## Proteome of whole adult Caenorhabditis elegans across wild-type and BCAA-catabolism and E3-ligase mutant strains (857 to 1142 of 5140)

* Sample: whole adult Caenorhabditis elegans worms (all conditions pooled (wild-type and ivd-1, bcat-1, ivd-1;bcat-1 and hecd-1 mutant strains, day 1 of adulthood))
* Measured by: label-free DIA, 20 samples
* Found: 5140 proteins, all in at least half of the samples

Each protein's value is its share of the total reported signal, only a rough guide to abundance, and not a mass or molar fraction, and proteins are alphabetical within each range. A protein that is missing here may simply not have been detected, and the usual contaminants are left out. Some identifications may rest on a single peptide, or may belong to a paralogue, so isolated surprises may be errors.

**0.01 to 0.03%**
gene_name	name
aagr-4	Acid Alpha Glucosidase Relate
AC3.5	Aminopeptidase-like protein AC3.5
acbp-3	Acyl-CoA-binding protein homolog 3
acdh-7	Acyl CoA DeHydrogenase
acdh-9	Acyl CoA DeHydrogenase
acly-2	ATP-citrate synthase
acs-5	Fatty Acid CoA Synthetase family
adsl-1	Adenylosuccinate lyase
akap-1	KH domain-containing protein akap-1
alh-3	10-formyltetrahydrofolate dehydrogenase
alx-1	Apoptosis-linked gene 2-interacting protein X 1
apy-1	Apyrase apy-1
aqp-7	AQuaPorin or aquaglyceroporin related
arf-1	ADP-ribosylation factor 1-like 2
arl-8	ADP-ribosylation factor-like protein 8B
arp-1	Actin-Related Proteins
asna-1	ATPase asna-1
asns-2	Asparagine synthetase
asp-13	ASpartyl Protease
asp-4	Aspartic protease 4
ate-1	Arginyl-tRNA--protein transferase 1
atln-1	ATLastiN (Endoplasmic reticulum GTPase) related
atn-1	Alpha-actinin, sarcomeric
B0280.11	Putative tyrosine-protein phosphatase B0280.11
bcat-1	Branched-chain-amino-acid aminotransferase, cytosolic
bckd-1b	Branched Chain Keto acid Dehydrogenase e1 (E1) subunit
C14B9.10	Complex III subunit 9
C29F7.2	CHK kinase-like domain-containing protein
C34C12.1	Autophagy-related protein 14
C37C3.2	Eukaryotic translation initiation factor 5
C46G7.2	Uncharacterized protein
C48E7.1	Uncharacterized protein
C49F8.3	Domain of unknown function DB domain-containing protein
cap-1	F-actin-capping protein subunit alpha
ccg-1	Conserved Cysteine/Glycine domain protein
cdc-48.1	Transitional endoplasmic reticulum ATPase homolog 1
CELE_D1054.10	DUF1525 domain-containing protein
CELE_D1086.11	DUF19 domain-containing protein
CELE_E02D9.1	K Homology domain-containing protein
CELE_F08F3.4	L-threonine 3-dehydrogenase, mitochondrial
CELE_F10E7.5	Ribosome assembly factor mrt4
CELE_F19C7.1	Secreted protein
CELE_F19F10.9	SNU (Yeast Small NUclear ribonucleoprotein associated) homolog
CELE_F20G2.2	DeHydrogenases, Short chain
CELE_F21D5.1	Phosphoacetylglucosamine mutase
CELE_F26E4.6	Cytochrome c oxidase polypeptide VIIc
CELE_F28B4.3	C-type LECtin
CELE_F28H7.3	Fungal lipase-type domain-containing protein
CELE_F32B5.1	arginine kinase
CELE_F33D4.6	DUF4794 domain-containing protein
CELE_F44E7.9	Rab5-interacting protein
CELE_F49E2.5	Nucleolar protein 16
CELE_F53F1.2	NADP-dependent oxidoreductase domain-containing protein
CELE_F53H4.2	DUF19 domain-containing protein
CELE_F54D5.12	D-2-hydroxyglutarate dehydrogenase, mitochondrial
CELE_H03A11.2	NLPC_P60 domain-containing protein
CELE_H34C03.2	Ubiquitin carboxyl-terminal hydrolase
CELE_K01D12.15	DNA-binding protein
CELE_K07E3.4	formate--tetrahydrofolate ligase
CELE_K09E2.3	DUF1513 domain-containing protein
CELE_M153.1	Pyrroline-5-carboxylate reductase
CELE_R05H5.3	protein-disulfide reductase
CELE_T04A8.6	RRM domain-containing protein
CELE_T07C4.3	ANK_REP_REGION domain-containing protein
CELE_T08G11.1	Vacuolar protein sorting-associated protein 13
CELE_T09A12.5	Stress-associated endoplasmic reticulum protein
CELE_T10F2.2	Mitochondrial ornithine transporter 1
CELE_T14G8.3	Hypoxia up-regulated protein 1
CELE_T19D12.4	VWFA domain-containing protein
CELE_T21H3.1	Fungal lipase-type domain-containing protein
CELE_T27C5.12	Uncharacterized protein
CELE_T28D6.6	Developmentally-regulated GTP-binding protein 1
CELE_W09C5.1	Ribosome biogenesis protein NSA2 homolog
CELE_W09C5.8	Cytochrome c oxidase subunit 4
CELE_Y11D7A.10	Transposase
CELE_Y34B4A.6	DUF19 domain-containing protein
CELE_Y37D8A.19	Secreted protein
CELE_Y42H9AR.1	PDZ GRASP-type domain-containing protein
CELE_Y43F8B.1	Prion-like-(Q/N-rich)-domain-bearing protein
CELE_Y44A6D.2	Antitoxin
CELE_Y47G6A.15	DUF148 domain-containing protein
CELE_Y47G6A.21	DeHydrogenases, Short chain
CELE_Y47G6A.22	DeHydrogenases, Short chain
CELE_Y48G10A.1	S-formylglutathione hydrolase
CELE_Y48G8AL.5	tRNA (cytosine(34)-C(5))-methyltransferase
CELE_Y51H1A.3	NADH dehydrogenase [ubiquinone] 1 beta subcomplex subunit 8, mitochondrial
CELE_Y53G8AR.6	SAP domain-containing protein
CELE_Y54E5A.5	Polysaccharide biosynthesis domain-containing protein
CELE_Y59E9AL.2	Nematode Specific Peptide family
CELE_Y60A3A.9	GOLD domain-containing protein
CELE_Y69A2AR.3	NADH dehydrogenase [ubiquinone] flavoprotein 3, mitochondrial
CELE_Y71H2AM.11	Peptidase M20 dimerisation domain-containing protein
CELE_Y71H2AM.13	Carboxylesterase type B domain-containing protein
CELE_Y71H2AR.1	Thioredoxin domain-containing protein 17
CELE_ZC416.6	Peptidase M1 leukotriene A4 hydrolase/aminopeptidase C-terminal domain-containing protein
CELE_ZK1055.7	Protein F37C4.5
CELE_ZK1058.9	Uncharacterized protein
CELE_ZK1307.8	Glucosidase 2 subunit beta
CELE_ZK1320.9	Acetyl-CoA hydrolase
CELE_ZK856.7	Secreted protein
chdp-1	Calponin homology domain-containing protein
cisd-3.2	CDGSH Iron Sulfur Domain protein homolog
clec-47	C-type LECtin
clp-1	Calpain clp-1
cnx-1	Calnexin
cogc-5	Conserved Oligomeric Golgi (COG) Component
col-140	COLlagen
col-160	COLlagen
col-19	Cuticle collagen 19
cpg-2	Chondroitin proteoglycan-2
cpi-2	Cystatin cpi-2
cpz-2	CathePsin Z
ctl-1	Catalase-2
ctl-2	Peroxisomal catalase 1
cyc-1	CYtochrome C
cyp-33a1	CYtochrome P450 family
cysl-1	Cysteine synthase 1
cysl-3	Cysteine synthase 3
cytb-5.1	YTochrome B
dao-2	Dauer or Aging adult Overexpression
dhs-3	Protein dhs-3
djr-1.1	Glutathione-independent glyoxalase DJR-1.1
dnj-12	DNaJ domain (Prokaryotic heat shock protein)
dnj-19	DNaJ domain (Prokaryotic heat shock protein)
dnpp-1	Aspartyl aminopeptidase
dpf-5	Dipeptidyl Peptidase Four (IV) family
dpt-1	Dipeptidyl peptidase 3
ech-5	Enoyl-CoA Hydratase
elb-1	ELongin B
elo-6	Long chain fatty acid elongase 6
eps-8	EPS (Human endocytosis) related
F13E6.1	Uncharacterized protein F13E6.1
F26H9.5	Probable phosphoserine aminotransferase
F32A5.4	Uncharacterized protein F32A5.4
F38B2.4	Adenylate kinase isoenzyme 1
F40A3.3	Phosphatidylethanolamine-binding protein homolog F40A3.3
F49C12.11	Translation machinery-associated protein 7 homolog
F52B11.2	Probable phosphomannomutase
famh-136	FAM161 homolog famh-136
fars-1	Phenylalanyl Amino-acyl tRNA Synthetase
fat-6	Delta(9)-fatty-acid desaturase fat-6
fkb-1	Peptidylprolyl isomerase
folt-2	Folate-like transporter 2
ftn-2	Ferritin
garr-1	Probable H/ACA ribonucleoprotein complex subunit 1-like protein
gfm-1	Elongation factor G, mitochondrial
gld-1	Female germline-specific tumor suppressor gld-1
glrx-3	Glutaredoxin 3
gpd-3	Glyceraldehyde-3-phosphate dehydrogenase 3
gpd-4	Glyceraldehyde-3-phosphate dehydrogenase 4
grd-5	GRounDhog (Hedgehog-like family)
gspd-1	Glucose-6-phosphate 1-dehydrogenase
gst-13	Glutathione S-Transferase
gyg-1	Glycogenin-1
haao-1	3-hydroxyanthranilate 3,4-dioxygenase
hars-1	Histidine--tRNA ligase
his-24	Histone 24
hsp-25	Heat Shock Protein
hsp-75	Heat Shock Protein
idh-2	Isocitrate dehydrogenase
idhb-1	Probable isocitrate dehydrogenase [NAD] subunit beta, mitochondrial
ife-1	Eukaryotic translation initiation factor 4E-1
ife-3	Eukaryotic translation initiation factor 4E-3
ifet-1	Translational repressor ifet-1
iffb-1	Eukaryotic translation initiation factor eIF5B
ilys-3	Invertebrate-type lysozyme 3
immt-1	MICOS complex subunit MIC60-1
ivd-1	IsoValeryl-CoA Dehydrogenase
K11H3.3	Putative tricarboxylate transport protein, mitochondrial
kin-19	Casein kinase I isoform alpha
kin-2	cAMP-dependent protein kinase regulatory subunit
kynu-1	Kynureninase
lam-1	LAMinin related. See also lmb
lam-2	Laminin-like protein lam-2
larp-1	La-related protein 1
lbp-5	Fatty acid-binding protein homolog 5
lec-10	Galectin
lec-4	Galectin
let-70	Ubiquitin-conjugating enzyme E2 2
lnp-1	Endoplasmic reticulum junction formation protein lunapark-1
lpd-5	LiPid Depleted
lsm-7	LSM Sm-like protein
mbf-1	MBF (Multiprotein bridging factor) transcriptional coactivator
mca-3	Calcium-transporting ATPase
mce-1	Methylmalonyl-CoA Epimerase
mct-6	MonoCarboxylate Transporter family
mlc-5	Myosin-2 essential light chain
mlp-1	MLP/CRP family (Muscle LIM Protein/Cysteine-rich Protein)
mrps-15	Small ribosomal subunit protein uS15m
msp-77	Major sperm protein 77/79
mtch-1	MiTochondrial Carrier Homolog
nath-10	RNA cytidine acetyltransferase
nduf-6	Probable NADH dehydrogenase [ubiquinone] iron-sulfur protein 6, mitochondrial
nduf-7	Probable NADH dehydrogenase [ubiquinone] iron-sulfur protein 7, mitochondrial
nduv-2	Probable NADH dehydrogenase [ubiquinone] flavoprotein 2, mitochondrial
ned-8	Ubiquitin-like protein NEDD8
nex-2	Annexin
nid-1	NIDogen (Basement membrane protein)
nlp-26	Neuropeptide-Like Protein
nmy-1	Non-muscle MYosin
nmy-2	Non-muscle MYosin
nra-4	Nicotinic receptor-associated protein 4
nrfl-1	Na(+)/H(+) exchange regulatory cofactor-like protein nrfl-1
nspc-17	Nematode Specific Peptide family, group C
ogdh-2	Probable 2-oxoadipate dehydrogenase complex component E1 homolog
oxy-5	Uncharacterized protein
pfd-1	Probable prefoldin subunit 1
pfd-5	Probable prefoldin subunit 5
pfd-6	Probable prefoldin subunit 6
pfn-2	Profilin-2
pfn-3	Profilin-3
pks-1	PolyKetide Synthase
ppfr-2	Protein Phosphatase Four Regulatory subunit
ppm-2	Probable protein phosphatase 2C T23F11.1
pptr-1	Serine/threonine-protein phosphatase 2A regulatory subunit pptr-1
pqn-22	Prion-like-(Q/N-rich)-domain-bearing protein
pqn-41	Polyglutamine-repeat protein pqn-41
pud-3	5C820
pud-4	Protein Up-regulated in Daf-2(Gf)
puf-12	Pumilio domain-containing protein 12
qdpr-1	Quinoid DihydroPteridine Reductase
rba-1	Probable histone-binding protein rba-1
rnr-1	Ribonucleoside-diphosphate reductase large subunit
romo-1	(Reactive Oxygen species MOdulator) homolog
rpn-13	Proteasomal ubiquitin receptor ADRM1 homolog
rpn-3	26S proteasome non-ATPase regulatory subunit 3
rrsr-1	Ribosome biogenesis regulatory protein homolog
rsp-1	Probable splicing factor, arginine/serine-rich 1
ruvb-2	RuvB-like 2
sams-4	Probable S-adenosylmethionine synthase 4
sao-1	Suppressor of aph-1
slc-25a10	Mitochondrial dicarboxylate carrier
snr-2	Probable small nuclear ribonucleoprotein-associated protein B
snx-3	Sorting NeXin
spc-1	SPeCtrin
spcs-2	Signal peptidase complex subunit 2
spp-10	SaPosin-like Protein family
srpa-68	Signal recognition particle subunit SRP68
sur-5	Acetoacetyl-CoA synthetase
syx-5	Putative syntaxin-5
T03F6.3	Glucosamine-6-phosphate deaminase
T19H12.2	Acidic leucine-rich nuclear phosphoprotein 32-related protein 2
T20B12.7	Anamorsin homolog
T22D1.3	Inosine-5'-monophosphate dehydrogenase
T26C12.1	2-hydroxyacyl-CoA lyase 2
T28D9.1	Uncharacterized protein T28D9.1
tag-225	Putative metalloproteinase inhibitor tag-225
tat-4	Phospholipid-transporting ATPase
tba-4	Tubulin alpha chain
tbb-1	Tubulin beta chain
tiar-1	Cytotoxic granule-associated RNA binding protein tiar-1
tin-10	Mitochondrial import inner membrane translocase subunit Tim10
tin-13	Mitochondrial import inner membrane translocase subunit tim-13
tppp-1	Tubulin polymerization-promoting protein homolog
trap-3	TRanslocon-Associated Protein
trx-4	Thioredoxin
ttr-24	TransThyretin-Related family domain
ttr-45	TransThyretin-Related family domain
ttr-47	TransThyretin-Related family domain
ttx-7	Inositol monophosphatase ttx-7
ubc-13	Ubiquitin-conjugating enzyme E2 13
ubc-18	Ubiquitin-conjugating enzyme E2 ubc-18
ubc-20	UBiquitin Conjugating enzyme
ubh-4	Ubiquitin carboxyl-terminal hydrolase ubh-4
ubxn-1	UBX domain-containing protein 1
ucr-2.3	Ubiquinol-Cytochrome c oxidoReductase complex
uggt-1	UDP-Glucose Glycoprotein glucosylTransferase
ugt-26	UDP-glucuronosyltransferase
ugt-62	UDP-glucuronosyltransferase
ule-2	Uterine Lumin Expressed/locailized
umps-1	Uridine 5'-monophosphate synthase
unc-116	Kinesin heavy chain
unc-43	Calcium/calmodulin-dependent protein kinase type II
unc-52	Uncharacterized protein
unc-70	Spectrin beta chain
unc-89	Muscle M-line assembly protein unc-89
usp-14	Ubiquitin carboxyl-terminal hydrolase 14
vha-1	V-type proton ATPase 16 kDa proteolipid subunit c 1
wago-1	Argonaute protein wago-1
wah-1	Worm AIF (Apoptosis inducing factor) Homolog
wdr-4	tRNA (guanine-N(7)-)-methyltransferase non-catalytic subunit
xhd-1	xanthine dehydrogenase
Y54F10AM.8	Putative phospholipase B-like 3
Y92H12BR.3	Uncharacterized protein Y92H12BR.3
ZK1320.3	Uncharacterized protein ZK1320.3
ZK512.7	Uncharacterized protein ZK512.7